Title: KAR4 (Karyogamy protein KAR4) in Saccharomyces cerevisiae

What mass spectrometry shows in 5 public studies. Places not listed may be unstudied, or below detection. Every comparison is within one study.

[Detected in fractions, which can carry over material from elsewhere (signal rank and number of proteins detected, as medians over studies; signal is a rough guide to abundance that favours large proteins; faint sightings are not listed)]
- cultured cells, chromatin	#760 of 4000 (1 study)

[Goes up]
- rpn4 deletion vs wild type, both untreated, in wild-type Saccharomyces cerevisiae cells grown in SCD medium: quantified only in rpn4 untreated (n=4)

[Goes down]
- tunicamycin (4 h) vs untreated, in rpn4 deletion cells, in wild-type Saccharomyces cerevisiae cells grown in SCD medium: quantified only in rpn4 untreated (n=4)
- 2 h glycerol at 37°C vs glucose, wild type, in Saccharomyces cerevisiae BY4741 cells: 8.6× (n=4)
- desiccated and rehydrated soluble fraction vs total lysate, in clarified lysate of Saccharomyces cerevisiae BY4742 cells from log-phase culture: 3× (n=3)

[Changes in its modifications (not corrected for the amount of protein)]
- S329 phosphorylation (P25583): heat shock vs exponential growth, both untreated, in Saccharomyces cerevisiae cells grown in SD medium: quantified only in heat shock untreated (n=3)